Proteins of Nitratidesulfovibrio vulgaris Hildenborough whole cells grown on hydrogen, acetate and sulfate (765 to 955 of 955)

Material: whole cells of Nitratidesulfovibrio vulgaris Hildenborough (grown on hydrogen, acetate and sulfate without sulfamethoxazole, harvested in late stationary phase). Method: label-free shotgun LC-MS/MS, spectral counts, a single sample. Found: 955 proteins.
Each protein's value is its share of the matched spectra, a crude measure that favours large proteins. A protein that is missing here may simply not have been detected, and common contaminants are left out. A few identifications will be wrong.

DVU_0464 Prephenate dehydrogenase [Q72EV4]	270 ppm
DVU_0410 Uncharacterized protein [Q72F08]	270 ppm
hypE Hydrogenase expression/formation protein HypE [Q72F88]	270 ppm
DVU_0270 histidine kinase [Q72FE4]	270 ppm
DVU_0251 Probable membrane transporter protein [Q72FG3]	270 ppm
DVU_0146 Uncharacterized protein [Q72FR7]	270 ppm
DVU_1017 ABC transporter, ATP-binding protein/permease protein [Q72DB2]	270 ppm
DVU_1018 Type I secretion membrane fusion protein, HlyD family [Q72DB1]	270 ppm
DVU_1370 Uncharacterized protein [Q72CB3]	270 ppm
DVU_1063 Transcriptional regulatory protein [Q72D66]	270 ppm
mreB-2 Cell shape-determining protein MreB [Q72BF5]	270 ppm
engB Probable GTP-binding protein EngB [Q72BH2]	270 ppm
DVU_1651 Lipopolysaccharide assembly protein A domain-containing protein [Q72BI5]	270 ppm
rpoN RNA polymerase sigma-54 factor [Q72BK7]	270 ppm
uvrB UvrABC system protein B [Q72BN0]	270 ppm
DVU_1584 RNA polymerase sigma factor [Q72BQ0]	270 ppm
DVU_1455 Uncharacterized protein [Q72C29]	270 ppm
lpdA 2-oxoglutarate dehydrogenase, E3 component, lipoamide dehydrogenase [Q72C61]	270 ppm
DVU_0887 peptidoglycan lytic exotransglycosylase [Q72DP2]	270 ppm
rfbB dTDP-glucose 4,6-dehydratase [Q72CB9]	270 ppm
DVU_1281 YbbR family protein [Q72CK2]	270 ppm
DVU_1236 Amino acid ABC transporter, ATP-binding protein [Q72CP7]	270 ppm
DVU_1219 Uncharacterized protein [Q72CR4]	270 ppm
DVU_1091 Thil AANH domain-containing protein [Q72D39]	270 ppm
serS Serine--tRNA ligase [Q72FH6]	210 ppm
DVU_0295 Amine oxidase, flavin-containing [Q72FB9]	210 ppm
fliG Flagellar motor switch protein FliG [Q72FA2]	210 ppm
folD Bifunctional protein FolD [Q72F91]	210 ppm
DVU_0103 Cation ABC transporter, ATP-binding protein, putative [Q72FW0]	210 ppm
DVU_0227 YfbU family protein [Q72FI6]	210 ppm
DVU_0058 Efflux transporter, RND family, MFP subunit [Q72G05]	210 ppm
DVU_0053 Sulfate permease, putative [Q72G10]	210 ppm
DVU_0045 Flagellar protein [Q72G18]	210 ppm
DVU_0331 histidine kinase [Q72F83]	210 ppm
DVU_0482 histidine kinase [Q72ET6]	210 ppm
DVU_0337 Uncharacterized protein [Q72F77]	210 ppm
DVU_0442 PhoH-related protein [Q72EX6]	210 ppm
DVU_0021 Conserved domain protein [Q72G40]	210 ppm
DVU_0998 Heptosyltransferase family protein [Q72DD1]	210 ppm
metF Methylenetetrahydrofolate reductase [Q72DD2]	210 ppm
DVU_0942 Ferric uptake regulation protein [Q72DI7]	210 ppm
DVU_0932 histidine kinase [Q72DJ7]	210 ppm
DVU_0924 Uncharacterized RNA methyltransferase DVU_0924 [Q72DK5]	210 ppm
pyrH Uridylate kinase [Q72DQ8]	210 ppm
ptsI Phosphoenolpyruvate-protein phosphotransferase [Q72DV0]	210 ppm
DVU_0819 FMN reductase, NADPH-dependent [Q72DW0]	210 ppm
murI Glutamate racemase [Q72E11]	210 ppm
DVU_0759 Peptidase, M29 family [Q72E20]	210 ppm
DVU_0756 TPR domain protein [Q72E23]	210 ppm
DVU_0753 Amino acid ABC transporter, ATP-binding protein [Q72E26]	210 ppm
DVU_0687 Aldehyde:ferredoxin oxidoreductase, tungsten-containing, putative [Q72E91]	210 ppm
cobI Precorrin-2 C20-methyltransferase [Q72ED2]	210 ppm
pomB Chemotaxis protein PomB [Q72ED9]	210 ppm
DVU_0582 histidine kinase [Q72EJ6]	210 ppm
hldD ADP-L-glycero-D-manno-heptose-6-epimerase [Q72ET7]	210 ppm
DVU_0480 YkgJ family cysteine cluster protein [Q72ET8]	210 ppm
trpC indole-3-glycerol-phosphate synthase [Q72EV0]	210 ppm
trpG Anthranilate synthase, glutamine amidotransferase component [Q72EV2]	210 ppm
ribF Riboflavin biosynthesis protein [Q72EW8]	210 ppm
DVU_0446 Cation/acetate symporter ActP [Q72EX2]	210 ppm
DVU_0037 Uncharacterized protein [Q72G24]	210 ppm
DVU_1331 Transcriptional regulator, LysR family [Q72CF2]	210 ppm
DVU_0012 HTH merR-type domain-containing protein [Q72G48]	210 ppm
DVU_0875 Fumarylacetoacetate hydrolase family protein [Q72DQ4]	210 ppm
DVU_1288 Cytochrome c family protein [Q72CJ5]	210 ppm
DVU_1286 Reductase, transmembrane subunit, putative [Q72CJ7]	210 ppm
DVU_1237 Putative glutamine transport system permease protein GlnP [Q72CP6]	210 ppm
fabG 3-oxoacyl-[acyl-carrier-protein] reductase [Q72CS7]	210 ppm
DVU_1186 MazG family protein [Q72CU7]	210 ppm
uraA Uracil permease [Q72DA3]	210 ppm
DVU_0980 DAK2 domain protein [Q72DE9]	210 ppm
DVU_0799 Porin [Q72DY0]	210 ppm
escJ Type III secretion lipoprotein [Q72WH2]	210 ppm
buk Probable butyrate kinase [Q72EF0]	210 ppm
DVU_0433 Ech hydrogenase, subunit EchB, putative [Q72EY5]	210 ppm
DVU_0431 Ech hydrogenase, subunit EchD, putative [Q72EY7]	210 ppm
tag DNA-3-methyladenine glycosylase I [Q72F58]	210 ppm
DVU_0259 DNA-binding response regulator [Q72FF5]	210 ppm
DVU_0101 Methlytransferase, UbiE/COQ5 family [Q72FW2]	210 ppm
DVU_0033 Isochorismatase family protein [Q72G28]	210 ppm
rpmC Large ribosomal subunit protein uL29 [Q72CH2]	210 ppm
rplX Large ribosomal subunit protein uL24 [Q72CG9]	210 ppm
DVU_1049 ABC transporter, ATP-binding protein [Q72D80]	210 ppm
pyrR Bifunctional protein PyrR [Q72CA0]	210 ppm
DVUA0100 Sigma-54 dependent transcriptional regulator [Q72WI9]	210 ppm
DVUA0098 Dehydrogenase, putative [Q72WJ1]	210 ppm
DVUA0076 ABC transporter, ATP-binding protein [Q72WL3]	210 ppm
DVUA0020 Type-2 restriction enzyme [Q72WR9]	210 ppm
DVU_3003 Radical SAM domain protein [Q726V3]	210 ppm
DVU_2787 Conserved domain protein [Q727R8]	210 ppm
DVU_2583 Lipoprotein, putative [Q728M0]	210 ppm
DVU_2308 YhcH/YjgK/YiaL family protein [Q729P2]	210 ppm
DVU_2210 TPR domain protein [Q729Y7]	210 ppm
DVU_1847 Iron-sulfur cluster carrier protein [Q72AZ3]	210 ppm
DVU_1842 Lipoprotein, putative [Q72AZ8]	210 ppm
DVU_1613 Pyridine nucleotide-disulfide oxidoreductase [Q72BM2]	210 ppm
DVU_1589 Zinc finger/thioredoxin putative domain-containing protein [Q72BP5]	210 ppm
hemA Glutamyl-tRNA reductase [Q72C23]	210 ppm
DVU_1441 Flagellin [Q72C43]	210 ppm
DVU_0999 Thio:disulfide interchange protein, putative [Q72DD0]	210 ppm
prfB Peptide chain release factor 2 [Q72AX9]	210 ppm
DVU_1056 Putative ABC transporter ATP-binding protein DVU_1056 [Q72D73]	210 ppm
DVU_2987 Phage shock protein B [Q726W9]	210 ppm
DVU_2964 Histidine kinase A domain protein [Q726Z2]	210 ppm
DVU_2933 Response regulator/sensory box/HDIG domain protein [Q727C2]	210 ppm
rlmN Dual-specificity RNA methyltransferase RlmN [Q727F1]	210 ppm
pyrB Aspartate carbamoyltransferase catalytic subunit [Q727F4]	210 ppm
DVU_2896 TPR domain protein [Q727F9]	210 ppm
DVU_2884 M18 family aminopeptidase [Q727H1]	210 ppm
DVU_2679 Sensory/regulatory protein RpfC [Q728C4]	210 ppm
DVU_2669 Conserved domain protein [Q728D4]	210 ppm
glmU Bifunctional protein GlmU [Q728D5]	210 ppm
DVU_2644 Transcriptional regulator, GntR family [Q728F9]	210 ppm
DVU_2637 HAMP domain protein [Q728G6]	210 ppm
DVU_2636 CusB-like barrel-sandwich hybrid domain-containing protein [Q728G7]	210 ppm
DVU_2584 Transporter, CorA family [Q728L9]	210 ppm
lysA-2 Diaminopimelate decarboxylase [Q728N7]	210 ppm
DVU_2545 Alcohol dehydrogenase, iron-containing [Q728Q8]	210 ppm
rpe Ribulose-phosphate 3-epimerase [Q728S2]	210 ppm
hynA-2 Periplasmic [Q728S7]	210 ppm
DVU_2517 HD domain-containing protein [Q728T5]	210 ppm
htpX Protease HtpX homolog [Q728V8]	210 ppm
leuD 3-isopropylmalate dehydratase small subunit [Q726X3]	210 ppm
DVU_2992 Glycosyl transferase, group 2 family protein [Q726W4]	210 ppm
DVU_1092 Sodium-dependent symporter family protein [Q72D38]	210 ppm
DVU_2997 Glycosyltransferase-like protein [Q726V9]	210 ppm
gpmI 2,3-bisphosphoglycerate-independent phosphoglycerate mutase [Q72BL6]	210 ppm
DVU_0281 Exopolysaccharide biosynthesis protein, putative [Q72FD3]	210 ppm
DVU_0532 Protein DVU_0532 [P33392]	210 ppm
cheB1 Protein-glutamate methylesterase/protein-glutamine glutaminase 1 [P62636]	210 ppm
DVU_3220 Sigma-54 dependent transcriptional regulator/response regulator [Q725H6]	210 ppm
DVU_3219 Uncharacterized protein [Q725H7]	210 ppm
DVU_3246 RND efflux system, outer membrane protein, NodT family [Q725M3]	210 ppm
DVU_3358 ParA family protein [Q725R6]	210 ppm
pyrD Dihydroorotate dehydrogenase [Q725V9]	210 ppm
pyrK Dihydroorotate dehydrogenase, electron transfer subunit [Q725W0]	210 ppm
DVU_3293 Thiamine pyrophosphate-requiring enzyme [Q725Y1]	210 ppm
DVU_3249 Lipoprotein, putative [Q726B6]	210 ppm
DVU_3230 Flagellar synthesis regulator FleN [Q726C3]	210 ppm
DVU_3157 AB hydrolase-1 domain-containing protein [Q726F1]	210 ppm
DVU_3144 Cytochrome c family protein [Q726G4]	210 ppm
DVU_3117 Uncharacterized protein [Q726J0]	210 ppm
tolB Tol-Pal system protein TolB [Q726K4]	210 ppm
DVU_3046 Glycosyl transferase, group 1 family protein [Q726R0]	210 ppm
DVU_3018 Radical SAM domain protein [Q726T8]	210 ppm
DVU_2490 Histidinol-phosphatase [Q728W2]	210 ppm
DVU_2441 Heat shock protein, Hsp20 family [Q729B1]	210 ppm
DVU_2422 Nitroreductase family protein [Q729C9]	210 ppm
DVU_2412 histidine kinase [Q729D9]	210 ppm
DVU_1816 SCO family protein [Q72B22]	210 ppm
nadA quinolinate synthase [Q72B30]	210 ppm
nadC nicotinate-nucleotide diphosphorylase (carboxylating) [Q72B31]	210 ppm
DVU_1683 Uncharacterized protein [Q72BF3]	210 ppm
DVU_1631 Nucleotide-binding protein DVU_1631 [Q72BK4]	210 ppm
DVU_1611 Molybdopterin oxidoreductase domain protein [Q72BM4]	210 ppm
nadE Glutamine-dependent NAD(+) synthetase [Q72BM5]	210 ppm
cheR-1 protein-glutamate O-methyltransferase [Q72BN9]	210 ppm
DVU_1582 Lipoprotein [Q72BQ2]	210 ppm
DVU_1549 Methyltransferase domain-containing protein [Q72BT5]	210 ppm
ppiC Peptidyl-prolyl cis-trans isomerase C [Q72C14]	210 ppm
DVU_1457 Thioredoxin reductase, putative [Q72C27]	210 ppm
DVU_1432 Radical SAM domain protein [Q72C52]	210 ppm
DVU_1412 D-isomer specific 2-hydroxyacid dehydrogenase family protein [Q72C72]	210 ppm
DVU_1389 Uncharacterized protein [Q72C95]	210 ppm
secY Protein translocase subunit SecY [Q72CG0]	210 ppm
ribE Riboflavin synthase [Q72CT3]	210 ppm
DVU_1177 Uncharacterized protein [Q72CV6]	210 ppm
DVU_1144 Transcriptional regulator, Cro/CI family [Q72CY7]	210 ppm
mtaD 5-methylthioadenosine/S-adenosylhomocysteine deaminase [Q72B14]	210 ppm
trxB-2 Thioredoxin-disulfide reductase [Q72B02]	210 ppm
trx Thioredoxin [Q72B01]	210 ppm
surE 5'-nucleotidase SurE [Q72A55]	210 ppm
DVU_2400 Hydrogenase, putative [Q729F1]	210 ppm
DVU_2343 Amino acid ABC transporter, ATP-binding protein [Q729K7]	210 ppm
DVU_2299 Glycine/betaine/L-proline ABC transporter, ATP binding protein [Q729Q1]	210 ppm
DVU_2272 Formate acetyltransferase, putative [Q729S7]	210 ppm
DVU_2251 DNA-binding protein [Q729U7]	210 ppm
DVU_2246 S1 RNA binding domain protein [Q729V2]	210 ppm
deoD Purine nucleoside phosphorylase [Q729W7]	210 ppm
DVU_2203 Endoribonuclease, L-PSP family [Q729Z4]	210 ppm
DVU_2118 SAF domain-containing protein [Q72A79]	210 ppm
pgsA CDP-diacylglycerol--glycerol-3-phosphate 3-phosphatidyltransferase [Q72AZ4]	210 ppm
thiG Thiazole synthase [Q72AA3]	210 ppm
DVU_2082 Flagellin [Q72AB5]	210 ppm
DVU_2057 PSP1 C-terminal domain-containing protein [Q72AE0]	210 ppm
DVU_2019 Uncharacterized protein [Q72AH6]	210 ppm
DVU_1941 HAD-superfamily hydrolase, subfamily IIA [Q72AQ1]	210 ppm
nnrD Bifunctional NAD(P)H-hydrate repair enzyme [Q72AT1]	210 ppm
DVU_1862 diguanylate cyclase [Q72AX8]	210 ppm
DVU_1854 Uncharacterized protein [Q72AY6]	210 ppm
DVU_0027 Membrane protein, putative [Q72G34]	210 ppm